# SEMA3G Semaphorin-3G, Homo sapiens [Q9NS98]

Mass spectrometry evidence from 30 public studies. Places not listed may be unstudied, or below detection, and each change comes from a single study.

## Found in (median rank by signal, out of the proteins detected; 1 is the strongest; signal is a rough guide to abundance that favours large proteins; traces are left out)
- lens capsule  #220 of 680 (2 studies, 200 to 240)
- cerebrospinal fluid  #440 of 990 (14 studies, middle half 340 to 540)
- tear fluid  #1200 of 2700 (4 studies, 380 to 2000)
- aqueous humor  #940 of 1500 (2 studies, 690 to 1200)
- cultured adipocytes  #2500 of 6000 (1 study)
- soleus muscle  #2800 of 5800 (1 study)
- exocrine pancreas parenchyma  #3500 of 5900 (1 study)
- midbrain organoids  #3700 of 6300 (1 study)
- Merkel cell carcinoma xenograft tumor (Homo sapiens with Mus musculus)  #6800 of 11000 (1 study)

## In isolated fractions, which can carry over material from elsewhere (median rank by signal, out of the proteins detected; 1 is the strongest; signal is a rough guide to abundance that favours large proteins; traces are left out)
- adipocytes, culture medium  #140 of 1600 (1 study)
- cerebrospinal fluid, bead-enriched fraction  #250 of 1500 (1 study)

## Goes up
- term vs second trimester gestation [extracellular vesicles isolated from human amniotic fluid]: 2.1× (n=6)
- day 13 of differentiation vs day 0 iPSCs [human Ff-I01 iPSCs differentiated into hepatocyte-like cells in 2D culture]: 2.7× (n=3)
- day 21 of differentiation vs day 0 iPSCs [human Ff-I01 iPSCs differentiated into hepatocyte-like cells in 2D culture]: 3.6× (n=3)

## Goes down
- subarachnoid hemorrhage vs control [cerebrospinal fluid from human patients]: 1.4× (n=4)